Title: Rattus norvegicus Arhgap29 Rho GTPase-activating protein 29 [Q5PQJ5]

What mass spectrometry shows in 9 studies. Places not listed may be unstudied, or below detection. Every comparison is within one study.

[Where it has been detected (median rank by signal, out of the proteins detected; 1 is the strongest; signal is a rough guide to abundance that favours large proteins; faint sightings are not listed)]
lung  #2200 of 5100 (3 studies, 1700 to 3100)
brain  #1800 of 2800 (1 study)
primitive heart tube  #3000 of 7100 (1 study)
spermatids  #2400 of 4200 (1 study)
hippocampus  #2600 of 4400 (1 study)
spermatocytes  #2700 of 4300 (1 study)
testis  #3200 of 5600 (1 study)
heart primordium  #4000 of 7200 (1 study)
glomerulus  #4300 of 6200 (1 study)

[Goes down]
1 day of differentiation vs undifferentiated myoblasts — membrane-enriched fraction of rat L6 myoblast cell line differentiated into myotubes — 1.4x (n=3)
3 days of differentiation vs undifferentiated myoblasts — membrane-enriched fraction of rat L6 myoblast cell line differentiated into myotubes — 1.7x (n=3)
7-day myotubes vs undifferentiated myoblasts — membrane-enriched fraction of rat L6 myoblast cell line differentiated into myotubes — 2x (n=3)

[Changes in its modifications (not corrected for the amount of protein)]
S166 and/or S171 phosphorylation (Q5PQJ5): aripiprazole vs untreated — differentiated rat L6 myotubes — 2x lower (n=4)
S166 and/or S171 phosphorylation (Q5PQJ5): thapsigargin vs untreated — differentiated rat L6 myotubes — 2x lower (n=4)
S166 and/or S171 phosphorylation (Q5PQJ5): hyperosmotic stress vs untreated — differentiated rat L6 myotubes — 3.2x lower (n=3)
S174 phosphorylation (Q5PQJ5): DNP vs untreated — differentiated rat L6 myotubes — 2.3x lower (n=4)